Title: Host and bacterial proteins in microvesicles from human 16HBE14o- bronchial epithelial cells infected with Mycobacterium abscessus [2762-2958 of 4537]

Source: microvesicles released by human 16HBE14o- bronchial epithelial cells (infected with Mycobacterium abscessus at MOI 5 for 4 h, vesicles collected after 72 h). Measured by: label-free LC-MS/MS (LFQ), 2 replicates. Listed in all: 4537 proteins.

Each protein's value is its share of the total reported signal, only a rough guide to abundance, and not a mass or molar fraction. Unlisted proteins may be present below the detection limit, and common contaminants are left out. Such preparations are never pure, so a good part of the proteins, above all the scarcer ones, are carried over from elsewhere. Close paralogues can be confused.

EIF1 (Eukaryotic translation initiation factor 1) from Homo sapiens: 45 ppm; PFDN5 (Prefoldin subunit 5) from Homo sapiens: 45 ppm; PURA (Transcriptional activator protein Pur-alpha) from Homo sapiens: 45 ppm; SRSF5 (Serine/arginine-rich splicing factor 5) from Homo sapiens: 45 ppm; ERGIC3 (Endoplasmic reticulum-Golgi intermediate compartment protein 3) from Homo sapiens: 45 ppm; MAB_2855c (Kae1-associated kinase) from Mycobacteroides abscessus: 45 ppm; MAB_0342c (Nitroreductase family protein) from Mycobacteroides abscessus: 45 ppm; MRPS7 (Small ribosomal subunit protein uS7m) from Homo sapiens: 45 ppm.
MAB_2186 (Protein pafC) from Mycobacteroides abscessus: 45 ppm; PPP3R1 (Calcineurin subunit B type 1) from Homo sapiens: 45 ppm; MAB_0986 (Transcriptional regulator, ArsR family) from Mycobacteroides abscessus: 45 ppm; MYO18A (Unconventional myosin-XVIIIa) from Homo sapiens: 45 ppm; PRPSAP1 (Phosphoribosyl pyrophosphate synthase-associated protein 1) from Homo sapiens: 45 ppm; PLOD3 (Multifunctional procollagen lysine hydroxylase and glycosyltransferase LH3) from Homo sapiens: 45 ppm; MAB_1593c (Probable formate dehydrogenase, A chain) from Mycobacteroides abscessus: 44 ppm; TAP2 (Antigen peptide transporter 2) from Homo sapiens: 44 ppm.
PRKAR2A (cAMP-dependent protein kinase type II-alpha regulatory subunit) from Homo sapiens: 44 ppm; der (GTPase Der) from Mycobacteroides abscessus: 44 ppm; NOP2 (28S rRNA (cytosine(4447)-C(5))-methyltransferase) from Homo sapiens: 44 ppm; ALCAM (CD166 antigen) from Homo sapiens: 44 ppm; USP7 (Ubiquitin carboxyl-terminal hydrolase 7) from Homo sapiens: 44 ppm; MAB_2404 (HTH merR-type domain-containing protein) from Mycobacteroides abscessus: 44 ppm; TMEM165 (Putative divalent cation/proton antiporter TMEM165) from Homo sapiens: 44 ppm; GGCT (Gamma-glutamylcyclotransferase) from Homo sapiens: 44 ppm.
PFDN6 (Prefoldin subunit 6) from Homo sapiens: 44 ppm; NEK7 (Serine/threonine-protein kinase Nek7) from Homo sapiens: 44 ppm; GRN (Progranulin) from Homo sapiens: 44 ppm; MAB_4691c (Probable non-ribosomal peptide synthetase PstA) from Mycobacteroides abscessus: 44 ppm; TM9SF4 (Transmembrane 9 superfamily member 4) from Homo sapiens: 44 ppm; MAB_4058c (SRPBCC family protein) from Mycobacteroides abscessus: 44 ppm; ADPGK (ADP-dependent glucokinase) from Homo sapiens: 44 ppm; MAB_0574c (LamB/YcsF family protein) from Mycobacteroides abscessus: 44 ppm.
MAB_3744 (Alpha/beta hydrolase) from Mycobacteroides abscessus: 44 ppm; MAB_2835 (Deazaflavin-dependent nitroreductase family protein) from Mycobacteroides abscessus: 44 ppm, detected in 1 of 2; ATP5MK (ATP synthase F(0) complex subunit k, mitochondrial) from Homo sapiens: 44 ppm, detected in 1 of 2; MAB_3666 (YbaB/EbfC family DNA-binding protein) from Mycobacteroides abscessus: 44 ppm; C8orf33 (UPF0488 protein C8orf33) from Homo sapiens: 44 ppm; NUP205 (Nuclear pore complex protein Nup205) from Homo sapiens: 44 ppm; RAB32 (Ras-related protein Rab-32) from Homo sapiens: 44 ppm; MAB_2987 (Outer membrane receptor protein) from Mycobacteroides abscessus: 44 ppm.
MAB_1070c (Acyl-CoA dehydrogenase fadE12) from Mycobacteroides abscessus: 44 ppm; SAFB (Scaffold attachment factor B1) from Homo sapiens: 44 ppm; MTA2 (Metastasis-associated protein MTA2) from Homo sapiens: 44 ppm; PCNP (PEST proteolytic signal-containing nuclear protein) from Homo sapiens: 44 ppm; UBR7 (Putative E3 ubiquitin-protein ligase UBR7) from Homo sapiens: 44 ppm, detected in 1 of 2; MAB_4419 (Tartrate dehydrogenase) from Mycobacteroides abscessus: 44 ppm; MID1 (E3 ubiquitin-protein ligase Midline-1) from Homo sapiens: 44 ppm; MAB_4206 (Amino acid transporter) from Mycobacteroides abscessus: 44 ppm.
GHITM (Growth hormone-inducible transmembrane protein) from Homo sapiens: 44 ppm; MAB_3384c (ABC transporter, ATP-binding protein) from Mycobacteroides abscessus: 43 ppm; DDX47 (Probable ATP-dependent RNA helicase DDX47) from Homo sapiens: 43 ppm; PPP1CC (Serine/threonine-protein phosphatase PP1-gamma catalytic subunit) from Homo sapiens: 43 ppm; MAB_3934c (Possible hydrolase, alpha/beta fold) from Mycobacteroides abscessus: 43 ppm; SULT1A4/SULT1A3 (Sulfotransferase 1A4) from Homo sapiens: 43 ppm; SRC (Proto-oncogene tyrosine-protein kinase Src) from Homo sapiens: 43 ppm; DNM2 (Dynamin-2) from Homo sapiens: 43 ppm.
BID (BH3-interacting domain death agonist) from Homo sapiens: 43 ppm; MAB_3291 (Possible hydrolase MutT/NUDIX) from Mycobacteroides abscessus: 43 ppm; lexA (LexA repressor) from Mycobacteroides abscessus: 43 ppm; MAB_2340 (Ornithine carbamoyltransferase) from Mycobacteroides abscessus: 43 ppm; MAB_3355 (Secreted hydrolase) from Mycobacteroides abscessus: 43 ppm; ARL8B (ADP-ribosylation factor-like protein 8B) from Homo sapiens: 43 ppm; PES1 (Pescadillo homolog) from Homo sapiens: 43 ppm; MAB_1958c (DUF8174 domain-containing protein) from Mycobacteroides abscessus: 43 ppm.
LYN (Tyrosine-protein kinase Lyn) from Homo sapiens: 43 ppm; murE (UDP-N-acetylmuramoyl-L-alanyl-D-glutamate--2,6-diaminopimelate ligase) from Mycobacteroides abscessus: 43 ppm; ANAPC7 (Anaphase-promoting complex subunit 7) from Homo sapiens: 43 ppm; GOLGA7 (Golgin subfamily A member 7) from Homo sapiens: 43 ppm; SERPINB9 (Serpin B9) from Homo sapiens: 43 ppm; MAB_1667 (Ribosomal RNA small subunit methyltransferase E) from Mycobacteroides abscessus: 43 ppm; SCRIB (Protein scribble homolog) from Homo sapiens: 43 ppm; MAB_1918 (AB hydrolase-1 domain-containing protein) from Mycobacteroides abscessus: 43 ppm.
GLRX5 (Glutaredoxin-related protein 5, mitochondrial) from Homo sapiens: 43 ppm; ARFIP1 (Arfaptin-1) from Homo sapiens: 43 ppm; OXCT1 (Succinyl-CoA:3-ketoacid coenzyme A transferase 1, mitochondrial) from Homo sapiens: 43 ppm; XPO5 (Exportin-5) from Homo sapiens: 43 ppm; AFG3L2 (Mitochondrial inner membrane m-AAA protease component AFG3L2) from Homo sapiens: 43 ppm; RBX1 (E3 ubiquitin-protein ligase RBX1) from Homo sapiens: 43 ppm, detected in 1 of 2; CCDC6 (Coiled-coil domain-containing protein 6) from Homo sapiens: 43 ppm; HBS1L (HBS1-like protein) from Homo sapiens: 43 ppm.
MAB_3417c (Probable NADPH-dependent FMN reductase) from Mycobacteroides abscessus: 43 ppm; nadK (NAD kinase) from Mycobacteroides abscessus: 43 ppm; AGK (Acylglycerol kinase, mitochondrial) from Homo sapiens: 43 ppm; CALD1 (Caldesmon) from Homo sapiens: 43 ppm; MAB_4580c (GST C-terminal domain-containing protein) from Mycobacteroides abscessus: 43 ppm; CLPP (ATP-dependent Clp protease proteolytic subunit, mitochondrial) from Homo sapiens: 43 ppm; MAB_1528c (Probable oxidoreductase) from Mycobacteroides abscessus: 43 ppm; CYRIB (CYFIP-related Rac1 interactor B) from Homo sapiens: 43 ppm.
KPNA1 (Importin subunit alpha-5) from Homo sapiens: 42 ppm; TMX2 (Thioredoxin-related transmembrane protein 2) from Homo sapiens: 42 ppm; upp (Uracil phosphoribosyltransferase) from Mycobacteroides abscessus: 42 ppm; IDH3G (Isocitrate dehydrogenase [NAD] subunit gamma, mitochondrial) from Homo sapiens: 42 ppm; SEL1L (Protein sel-1 homolog 1) from Homo sapiens: 42 ppm; MAB_1336 (Succinyl-diaminopimelate desuccinylase) from Mycobacteroides abscessus: 42 ppm; MAB_4696c (Possible methyltransferase) from Mycobacteroides abscessus: 42 ppm; CHLSN (Protein cholesin) from Homo sapiens: 42 ppm.
TPBG (Trophoblast glycoprotein) from Homo sapiens: 42 ppm; MAB_2247c (Bifunctional enzyme MbtA: salicyl-AMP ligase + salicyl-S-ArCP synthetase) from Mycobacteroides abscessus: 42 ppm; TRIP6 (Thyroid receptor-interacting protein 6) from Homo sapiens: 42 ppm; SLC20A2 (Sodium-dependent phosphate transporter 2) from Homo sapiens: 42 ppm; TIPRL (TIP41-like protein) from Homo sapiens: 42 ppm; MAB_4317 (Uncharacterized protein) from Mycobacteroides abscessus: 42 ppm; PON2 (Serum paraoxonase/arylesterase 2) from Homo sapiens: 42 ppm; GAPVD1 (GTPase-activating protein and VPS9 domain-containing protein 1) from Homo sapiens: 42 ppm.
EIF2B5 (Translation initiation factor eIF2B subunit epsilon) from Homo sapiens: 42 ppm; ABHD10 (Palmitoyl-protein thioesterase ABHD10, mitochondrial) from Homo sapiens: 42 ppm; MAB_4559 (Long-chain-fatty-acid--CoA ligase FadD13) from Mycobacteroides abscessus: 42 ppm; MAB_1076 (Mycobacterial persistence regulator MrpA (Two component response transcriptional regulatory protein)) from Mycobacteroides abscessus: 42 ppm; ribH (6,7-dimethyl-8-ribityllumazine synthase) from Mycobacteroides abscessus: 42 ppm; CDK2 (Cyclin-dependent kinase 2) from Homo sapiens: 42 ppm; RNPS1 (RNA-binding protein with serine-rich domain 1) from Homo sapiens: 42 ppm; TRAPPC3 (Trafficking protein particle complex subunit 3) from Homo sapiens: 42 ppm.
TLR3 (Toll-like receptor 3) from Homo sapiens: 42 ppm, detected in 1 of 2; PTRH2 (Peptidyl-tRNA hydrolase 2, mitochondrial) from Homo sapiens: 42 ppm; CRK (Adapter molecule crk) from Homo sapiens: 42 ppm; MAB_1960c (asparagine synthase (glutamine-hydrolyzing)) from Mycobacteroides abscessus: 42 ppm; TIA1 (Cytotoxic granule associated RNA binding protein TIA1) from Homo sapiens: 42 ppm; HK2 (Hexokinase-2) from Homo sapiens: 42 ppm; MAB_0011c (DUF3558 domain-containing protein) from Mycobacteroides abscessus: 41 ppm; MAB_3243 (Soluble secreted antigen MPT53) from Mycobacteroides abscessus: 41 ppm, detected in 1 of 2.
recA (Protein RecA) from Mycobacteroides abscessus: 41 ppm; SLC38A1 (Sodium-coupled neutral amino acid symporter 1) from Homo sapiens: 41 ppm; DECR1 (2,4-dienoyl-CoA reductase [(3E)-enoyl-CoA-producing], mitochondrial) from Homo sapiens: 41 ppm; rsmA (Ribosomal RNA small subunit methyltransferase A) from Mycobacteroides abscessus: 41 ppm; PLRG1 (Pleiotropic regulator 1) from Homo sapiens: 41 ppm; ANP32B (Acidic leucine-rich nuclear phosphoprotein 32 family member B) from Homo sapiens: 41 ppm, detected in 1 of 2; SEPTIN10 (Septin-10) from Homo sapiens: 41 ppm; PYCARD (Apoptosis-associated speck-like protein containing a CARD) from Homo sapiens: 41 ppm.
TSPO (Translocator protein) from Homo sapiens: 41 ppm; TIAL1 (Nucleolysin TIAR) from Homo sapiens: 41 ppm; MAB_0243 (Uncharacterized protein) from Mycobacteroides abscessus: 41 ppm; ERMP1 (Endoplasmic reticulum metallopeptidase 1) from Homo sapiens: 41 ppm; MAB_3548c (Fatty acid desaturase) from Mycobacteroides abscessus: 41 ppm; MRE11 (Double-strand break repair protein MRE11) from Homo sapiens: 41 ppm; IDI1 (Isopentenyl-diphosphate Delta-isomerase 1) from Homo sapiens: 41 ppm; PPP4R1 (Serine/threonine-protein phosphatase 4 regulatory subunit 1) from Homo sapiens: 41 ppm.
NUP62 (Nuclear pore glycoprotein p62) from Homo sapiens: 41 ppm; MAB_2069 (Metal-dependent hydrolase) from Mycobacteroides abscessus: 41 ppm; SCFD1 (Sec1 family domain-containing protein 1) from Homo sapiens: 41 ppm; HP1BP3 (Heterochromatin protein 1-binding protein 3) from Homo sapiens: 41 ppm; RBM47 (RNA-binding protein 47) from Homo sapiens: 41 ppm; LSM8 (U6 snRNA-associated Sm-like protein LSm8) from Homo sapiens: 41 ppm; BRIX1 (Ribosome biogenesis protein BRX1 homolog) from Homo sapiens: 41 ppm; AP3M1 (AP-3 complex subunit mu-1) from Homo sapiens: 41 ppm.
NIBAN1 (Protein Niban 1) from Homo sapiens: 41 ppm; MAB_2823c (Guanylate kinase) from Mycobacteroides abscessus: 41 ppm; MAB_4168 (Lipid-transfer protein) from Mycobacteroides abscessus: 41 ppm; ERGIC2 (Endoplasmic reticulum-Golgi intermediate compartment protein 2) from Homo sapiens: 41 ppm; MAB_0583c (3-ketosteroid-9-alpha-monooxygenase, ferredoxin reductase component) from Mycobacteroides abscessus: 41 ppm; RAP2C (Ras-related protein Rap-2c) from Homo sapiens: 41 ppm; ABI1 (Abl interactor 1) from Homo sapiens: 41 ppm; MRPL38 (Large ribosomal subunit protein mL38) from Homo sapiens: 41 ppm.
UBA5 (Ubiquitin-like modifier-activating enzyme 5) from Homo sapiens: 41 ppm; AAMP (Angio-associated migratory cell protein) from Homo sapiens: 41 ppm; OXSR1 (Serine/threonine-protein kinase OSR1) from Homo sapiens: 41 ppm; NUBP2 (Cytosolic Fe-S cluster assembly factor NUBP2) from Homo sapiens: 41 ppm; MAB_1007c (MCE family protein) from Mycobacteroides abscessus: 41 ppm; IDE (Insulin-degrading enzyme) from Homo sapiens: 40 ppm; UFL1 (E3 UFM1-protein ligase 1) from Homo sapiens: 40 ppm; MAB_1623 (Probable phosphoglycerate mutase) from Mycobacteroides abscessus: 40 ppm.
lipB (Octanoyltransferase) from Mycobacteroides abscessus: 40 ppm; MAB_3884 (Possible flavoprotein) from Mycobacteroides abscessus: 40 ppm; NOMO2/NOMO3 (BOS complex subunit NOMO2) from Homo sapiens: 40 ppm; PGLS (6-phosphogluconolactonase) from Homo sapiens: 40 ppm; MAB_4430c (Oxidoreductase) from Mycobacteroides abscessus: 40 ppm; TOMM20 (Mitochondrial import receptor subunit TOM20 homolog) from Homo sapiens: 40 ppm; TIMM13 (Mitochondrial import inner membrane translocase subunit Tim13) from Homo sapiens: 40 ppm; PFKM (ATP-dependent 6-phosphofructokinase, muscle type) from Homo sapiens: 40 ppm.
PEPD (Xaa-Pro dipeptidase) from Homo sapiens: 40 ppm; NUP50 (Nuclear pore complex protein Nup50) from Homo sapiens: 40 ppm; MAB_1524c (CBS domain-containing protein) from Mycobacteroides abscessus: 40 ppm; SF3B4 (Splicing factor 3B subunit 4) from Homo sapiens: 40 ppm, detected in 1 of 2; MAB_3690 (Lipoprotein) from Mycobacteroides abscessus: 40 ppm; GSK3A (Glycogen synthase kinase-3 alpha) from Homo sapiens: 40 ppm; CNDP2 (Cytosolic non-specific dipeptidase) from Homo sapiens: 40 ppm; mshC (L-cysteine:1D-myo-inositol 2-amino-2-deoxy-alpha-D-glucopyranoside ligase) from Mycobacteroides abscessus: 40 ppm.
DIS3 (Exosome complex exonuclease RRP44) from Homo sapiens: 40 ppm; MAB_0572 (Uncharacterized tRNA/rRNA methyltransferase MAB_0572) from Mycobacteroides abscessus: 40 ppm; MAB_4335 (Short-chain dehydrogenase/reductase) from Mycobacteroides abscessus: 40 ppm; SRP19 (Signal recognition particle 19 kDa protein) from Homo sapiens: 40 ppm; SEC61G (Protein transport protein Sec61 subunit gamma) from Homo sapiens: 40 ppm; MAB_4606c (Putative S-adenosyl-L-methionine-dependent methyltransferase MAB_4606c) from Mycobacteroides abscessus: 40 ppm; PSMG1 (Proteasome assembly chaperone 1) from Homo sapiens: 40 ppm; SELENOI (Ethanolaminephosphotransferase 1) from Homo sapiens: 40 ppm.
MAB_0860c (DNA 3'-5' helicase) from Mycobacteroides abscessus: 40 ppm; UBE2C (Ubiquitin-conjugating enzyme E2 C) from Homo sapiens: 40 ppm; RRM1 (Ribonucleoside-diphosphate reductase large subunit) from Homo sapiens: 40 ppm; MAB_0938c (Probable conserved polyketide synthase associated protein PapA3) from Mycobacteroides abscessus: 40 ppm; PPP2R5E (Serine/threonine-protein phosphatase 2A 56 kDa regulatory subunit epsilon isoform) from Homo sapiens: 40 ppm; MAB_4026c (Probable transcriptional regulatory protein TetR) from Mycobacteroides abscessus: 40 ppm; SEH1L (Nucleoporin SEH1) from Homo sapiens: 40 ppm; MAB_0630 (CobQ/CobB/MinD/ParA nucleotide binding domain-containing protein) from Mycobacteroides abscessus: 40 ppm.
MAB_3165c (L,D-TPase catalytic domain-containing protein) from Mycobacteroides abscessus: 40 ppm; DKC1 (H/ACA ribonucleoprotein complex subunit DKC1) from Homo sapiens: 40 ppm; RAB12 (Ras-related protein Rab-12) from Homo sapiens: 40 ppm; ZC3HAV1L (Zinc finger CCCH-type antiviral protein 1-like) from Homo sapiens: 40 ppm; PKN2 (Serine/threonine-protein kinase N2) from Homo sapiens: 40 ppm.